## Arabidopsis thaliana CBSX1 – CBS domain-containing protein CBSX1, chloroplastic

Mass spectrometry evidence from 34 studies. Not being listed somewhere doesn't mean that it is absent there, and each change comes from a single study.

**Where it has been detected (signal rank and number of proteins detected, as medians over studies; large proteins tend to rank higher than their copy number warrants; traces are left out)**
- leaf | #1000 of 3300 (4 studies, 820 to 2700)
- dry seed | #970 of 2800 (1 study)
- whole plant | #1700 of 4600 (4 studies, 1300 to 2900)
- seed | #1800 of 4600 (2 studies, 690 to 2800)
- seedling | #1800 of 4700 (15 studies, middle half 1200 to 2300)
- rosette | #2300 of 4600 (2 studies, 2300 to 2400)
- shoot | #3000 of 6000 (3 studies, 1800 to 4200)
- cultured cells | #2500 of 3500 (1 study)
- root | #3300 of 6200 (2 studies, 2100 to 4400)
- cell suspension culture | #3400 of 4800 (1 study)

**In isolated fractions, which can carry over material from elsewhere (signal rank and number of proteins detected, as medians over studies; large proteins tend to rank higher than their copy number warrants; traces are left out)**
- cell suspension culture, soluble fraction | #1400 of 6000 (1 study)

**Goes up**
- seeds of Arabidopsis thaliana accession Cvi-0 | imbibed (48 h) vs after-ripened seeds, monosomal fraction | 2.6× (n=3)
- Arabidopsis thaliana cell suspension cultures | light-grown vs dark-grown | 1.5× (n=4)

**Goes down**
- Arabidopsis thaliana suspension cell cultures | phosphite vs phosphate-starved | 1.5× (n=4)
- 3-day-old Arabidopsis thaliana seedlings | heterozygous uS10c deletion vs wild type | 1.8× (n=3)
- 3-day-old Arabidopsis thaliana seedlings | bpg2 mutant with heterozygous uS10c deletion vs wild type | 3.3× (n=3)
- Arabidopsis thaliana Col-0 plants | nitrogen starvation vs control with nitrogen | 1.9× (n=4)
- Arabidopsis thaliana plants | carbon starvation vs control with carbon, in atg5 knockout | 1.7× (n=4)
- Arabidopsis thaliana plants | nitrogen starvation vs control with nitrogen, in atg5 knockout | 2.9× (n=4)
- Arabidopsis thaliana plants | carbon starvation vs control with carbon, in atg7 knockout | 1.6× (n=4); this study has 3 more such comparisons